## Lipids of wild-type mouse adrenal gland detected in positive ion mode (1 to 395 of 790)

Whole adrenal glands from young adult male C57BL/6J mice were extracted and analysed by reversed-phase LC-MS/MS in positive-ion mode. This mode captures neutral lipids such as triglycerides, diglycerides and cholesterol esters alongside choline phospholipids. The adrenal cortex stores cholesterol esters as the precursor pool for steroid hormone synthesis.

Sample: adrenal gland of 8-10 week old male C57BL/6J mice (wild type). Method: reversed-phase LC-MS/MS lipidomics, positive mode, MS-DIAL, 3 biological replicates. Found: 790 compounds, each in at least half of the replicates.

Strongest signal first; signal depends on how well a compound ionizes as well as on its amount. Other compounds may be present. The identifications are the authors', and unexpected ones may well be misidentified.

rank	name
1	DG 18:1_18:2
2	DG 16:0_18:2
3	PC 16:0_20:4
4	DG 18:1_18:1
5	DG 18:2_18:2
6	PC 16:0_18:2
7	TG 16:0_18:2_18:2
8	PC 16:0_18:1
9	TG 16:0_18:1_18:2
10	DG 16:0_18:1
11	TG 18:1_18:1_18:2
12	TG 18:1_18:2_18:2
13	PC 18:0_20:4
14	TG 16:0_16:0_18:2
15	TG 16:0_18:1_18:1
16	TG 18:0_18:1_18:2
17	TG 18:1_18:2_18:3
18	TG 16:0_16:1_18:2
19	PC 18:0_18:2
20	TG 16:0_16:0_18:1
21	CE 22:6
22	TG 16:0_18:1_20:1
23	CE 22:5
24	DG 16:1_18:2
25	PC 16:0_16:0
26	CE 22:4
27	TG 16:1_18:2_18:2
28	MG 18:1
29	PE 18:0_20:4
30	TG 16:0_18:0_18:1
31	LPC 16:0
32	DG 18:0_18:2
33	PC 16:0_20:3
34	DG 16:0_16:1
35	PC 18:1_18:2
36	TG 14:0_18:2_18:2
37	PC 18:1_20:4
38	TG 18:1_20:1_18:2
39	TG 14:0_16:0_18:2
40	TG 18:1_18:1_20:1
41	PC 18:0_18:1
42	TG 16:0_16:0_16:0
43	DG 16:0_16:0
44	DG 18:0_18:1
45	CE 20:5
46	SM 18:1;O2/16:0
47	TG 20:1_18:2_18:2
48	DG 20:1_18:2
49	TG 14:0_16:0_18:1
50	PC 16:0_22:6
51	PI 38:4
52	TG 18:2_18:2_18:3
53	DG 14:0_18:2
54	PC O-36:5
55	DG 18:1_20:1
56	CE 20:3
57	CE 20:4
58	TG 18:0_18:1_20:1
59	PC 16:0_20:5
60	TG 18:1_22:1_18:2
61	TG 16:0_16:0_18:0
62	TG 14:0_16:1_18:2
63	LPC 18:0
64	DG 18:2_18:3
65	TG 16:0_18:2_22:6
66	TG 16:0_18:0_20:1
67	CE 18:2
68	MG 18:3
69	CE 18:1
70	PE P-16:0/20:4
71	CE 22:3
72	PC 18:2_18:2
73	DG 18:2_22:6
74	CE 20:2
75	TG 18:1_18:1_22:1
76	CE 20:1
77	TG 16:1_18:2_18:3
78	SM 18:1;O2/24:1
79	DG 16:0_22:6
80	SM 18:1;O2/24:0
81	TG 17:0_18:1_18:2
82	DG 16:0_18:3
83	DG 22:1_18:2
84	TG 16:0_18:1_22:6
85	DG 16:0_18:0
86	TG 12:0_16:0_18:2
87	DG 14:0_16:0
88	TG 16:0_18:1_19:1
89	PE 16:0_22:5
90	PC 18:0_20:3
91	DG 18:1_22:6
92	LPC 18:2
93	TG 16:0_18:0_18:0
94	DG 18:2_20:2
95	TG 22:1_18:2_18:2
96	TG 16:1_18:2_20:5
97	PC 18:0_22:5
98	TG 19:0_18:1_18:2
99	PE 16:0_20:4
100	TG 18:1_18:2_22:6
101	TG 16:0_17:0_18:2
102	TG 14:0_18:2_18:3
103	TG 16:1_18:2_22:6
104	TG 18:1_18:3_22:6
105	PC 18:0_22:6
106	TG 14:0_16:0_16:0
107	PC 18:0_20:5
108	PE P-16:0/22:5
109	TG 16:0_16:0_22:6
110	CE 22:1
111	PC 16:0_16:1
112	CE 22:2
113	TG 16:0_17:1_18:2
114	TG 16:0_18:2_22:5
115	PC 16:0_22:4
116	TG 14:0_16:0_16:1
117	DG 18:2_20:5
118	TG 12:0_18:2_18:2
119	PE P-18:0/20:4
120	PC 20:1_18:2
121	PC 18:1_20:5
122	DG 18:1_22:1
123	LPC 18:1
124	PE 16:0_22:6
125	TG 17:1_18:1_18:2
126	PE 18:1_18:2
127	CE 24:1
128	PE 18:1_22:6
129	PC 16:0_18:0
130	PE P-16:0/22:6
131	SM 36:1;O2
132	PE 18:0_22:6
133	TG 18:1_24:1_18:2
134	PE 18:0_18:2
135	DG 18:2_20:4
136	CE 24:4
137	LPE 18:0
138	TG 19:0_18:1_18:1
139	TG 18:0_18:1_22:1
140	Cer 18:1;O2/24:1
141	PE 16:0_18:2
142	DG 20:0_18:1
143	LPC 20:4
144	PC 18:1_20:3
145	PC 16:1_18:2
146	DG 17:1_18:2
147	TG 16:1_17:1_18:2
148	DG 14:0_16:1
149	DG 16:1_18:3
150	TG 18:0_18:2_22:6
151	SM 18:1;O2/22:0
152	TG 16:0_17:0_18:1
153	DG 12:0_18:2
154	PI 38:5
155	PC 18:1_22:5
156	TG 10:0_16:0_18:2
157	PS 18:0_18:1
158	PE P-18:1/18:2
159	PC 37:4
160	Cer 18:1;O2/24:0
161	DG 17:0_18:2
162	TG 16:0_19:0_18:1
163	TG 18:1_18:1_22:6
164	DG 18:2_22:5
165	TG 8:0_16:1_18:2
166	DG 16:0_22:5
167	CAR 16:0
168	DG 17:1_18:1
169	TG 18:1_19:1_18:2
170	PC 39:5
171	PC 18:2_22:6
172	TG 8:0_16:0_16:1
173	TG 18:1_20:1_22:1
174	PE 16:0_18:1
175	TG 18:1_18:2_20:3
176	TG 15:0_16:0_18:2
177	DG 18:2_20:3
178	DG 15:0_18:2
179	TG 18:0_18:2_22:5
180	TG 19:0_20:1_18:2
181	TG 18:1_17:2_18:2
182	SM 18:1;O2/23:0
183	PI 36:4
184	PE 18:0_20:5
185	TG 8:0_16:0_18:2
186	TG 10:0_16:0_18:1
187	CE 24:2
188	TG 18:1_18:2_16:4
189	CE 26:5
190	SM 18:2;O2/24:1
191	TG 18:0_20:0_18:1
192	DG 16:0_20:4
193	PE 18:0_22:5
194	CE 18:3
195	PC 17:0_18:2
196	DG 17:0_18:1
197	PC 16:0_18:3
198	DG 15:0_18:1
199	TG 16:0_20:1_22:6
200	TG 16:1_18:1_18:3
201	CE 16:0
202	SM 18:1;O2/20:0
203	PS 18:0_20:4
204	TG 16:0_18:1_18:3
205	PC 36:4
206	PE P-18:1/20:2
207	PC 39:4
208	DG 18:1_19:1
209	PE 18:0_20:3
210	LPE 16:0
211	TG 16:0_18:0_22:6
212	Cer 18:1;O2/23:0
213	PE 18:0_18:1
214	TG 16:0_18:0_20:3
215	TG 15:1_16:1_18:2
216	LPE 20:4
217	PE P-18:0/22:6
218	TG 24:1_18:2_18:2
219	CAR 18:1
220	PC O-38:6
221	CASE 22:5
222	DG 18:0_20:4
223	PC 18:0_22:4
224	CE 18:0
225	TG 18:0_20:1_18:2
226	PC 18:1_22:6
227	PS 38:3
228	TG 16:0_21:0_18:1
229	PC 34:1
230	TG 16:0_18:0_18:2
231	DG 19:0_18:1
232	PS 18:0_22:6
233	DG 19:1_18:2
234	TG 15:0_16:1_18:2
235	PE 18:1_18:1
236	TG 18:1_18:2_22:5
237	CE 24:5
238	DG 18:1_22:5
239	PC 33:0
240	CASE 22:6
241	PC 34:2
242	DG 24:1_18:2
243	TG 18:2_18:3_22:6
244	PC O-38:5
245	PC 17:0_18:1
246	CE 24:3
247	PS 18:0_18:2
248	TG 18:0_22:1_18:2
249	TG 15:0_16:0_18:0
250	PE 18:1_22:5
251	TG 15:0_16:0_18:1
252	TG 15:0_18:2_18:3
253	PC 36:3
254	TG 16:0_18:2_16:4
255	PC 38:6
256	SM 43:1;O2
257	CASE 18:1
258	PE P-16:0/22:4
259	PE P-16:0/18:1
260	PE P-18:0/22:5
261	TG 17:0_18:2_20:5
262	TG 16:0_18:1_24:5
263	TG 18:1_18:2_24:6
264	CE 16:1
265	Cholesterol
266	PC O-34:1
267	PE 40:4
268	PE P-18:1/20:5
269	PE O-37:1
270	CAR 18:0
271	PE P-18:1/22:6
272	PC 32:0
273	CAR 18:2
274	DG 18:1_24:1
275	CE 18:4
276	TG 19:1_20:1_18:2
277	TG 22:1_18:2_18:3
278	TG 16:0_20:1_21:1
279	TG 16:0_19:0_18:2
280	SM 34:0;O2
281	TG 17:0_18:2_22:6
282	SM 34:2;O2
283	PC 37:3
284	Cer 18:1;O2/22:0
285	PC 38:4
286	PS 18:0_22:5
287	TG 8:0_16:0_18:1
288	DG 12:0_16:0
289	TG 17:0_18:1_22:6
290	PC 38:5
291	TG 15:0_18:2_22:5
292	PC 37:2
293	SM 34:1;O2
294	LPE 18:1
295	PC 16:0_17:1
296	PE 18:1_20:5
297	CE 26:6
298	LPE O-16:1
299	PC 14:0_18:2
300	TG 16:0_17:0_22:6
301	SM 42:1;O2
302	TG 19:1_18:2_22:6
303	TG 16:0_22:5_22:6
304	PC 31:0
305	PG 16:0_18:1
306	PC O-34:3
307	TG 16:0_17:0_18:0
308	HexCer 18:1;O2/24:0
309	TG 20:1_18:2_22:5
310	PE P-18:1/22:5
311	PC O-32:0
312	TG 14:1_18:2_18:3
313	PC 18:0_20:2
314	CAR 12:0
315	BMP 22:6_22:6
316	PS 18:0_20:3
317	SM 42:2;O2
318	PE P-20:0/20:4
319	TG 15:0_18:2_20:5
320	DG 18:3_18:3
321	PI 36:3
322	TG 18:0_18:1_22:5
323	PC 18:2_22:5
324	PC 38:7
325	SM 40:2;O2
326	PE 38:4
327	TG 17:1_18:2_18:3
328	CL 36:3_36:4
329	PC 33:2
330	PC O-36:6
331	TG 16:0_18:0_20:0
332	Cer 18:1;O2/16:0
333	PE P-16:0/20:5
334	PE O-38:4
335	PC O-40:7
336	PE 17:0_20:4
337	CL 36:4_36:4
338	DG 22:0_18:1
339	LPE O-18:1
340	PI 36:2
341	PE P-16:0/24:5
342	PC 39:6
343	DG 18:0_22:6
344	PC 40:4
345	CAR 14:0
346	TG O-16:0_18:1_18:1
347	CASE 22:4
348	PC O-32:1
349	TG 12:0_18:2_18:3
350	PC 36:5
351	PC 36:2
352	TG 18:1_20:1_21:1
353	TG 18:0_18:1_19:1
354	TG 18:1_20:4_22:5
355	TG 19:1_22:1_18:2
356	PC 38:3
357	PC O-42:1
358	PC 18:2_18:3
359	TG 12:0_14:0_16:0
360	LPE 22:6
361	PS 34:0
362	CASE 20:1
363	TG 18:0_18:1_24:1
364	LPE O-18:0
365	TG 15:0_18:2_22:6
366	LPC 22:6
367	PC 42:10
368	BRSE 20:4
369	PE 40:8
370	PE 39:4
371	TG 16:0_17:2_20:4
372	TG 18:1_26:1_18:2
373	TG 16:0_22:6_22:6
374	DG 16:0_17:0
375	TG 15:1_18:2_18:3
376	TG 16:0_22:1_22:6
377	PE P-16:0/18:2
378	PE P-18:1/22:4
379	TG 18:2_18:2_16:4
380	PC 18:2_20:5
381	PC 17:0_20:4
382	TG 18:2_20:2_22:5
383	PE 16:0_20:5
384	PG 36:1
385	PC 35:3
386	PE O-39:1
387	SM 17:1;O2/24:1
388	PI 34:1
389	PE P-18:0/22:4
390	PI 38:3
391	BRSE 22:6
392	LPC 20:3
393	CL 36:3_36:3
394	DG 16:0_19:0
395	TG 18:0_20:3_22:6

Polyunsaturated cholesterol esters (22:6, 22:5 and 22:4) rank high, in keeping with the adrenal cortex's large store of esterified cholesterol. Diglycerides with 18:1 and 18:2 chains rank alongside triglycerides, and part of their signal may come from triglycerides fragmenting in the ion source.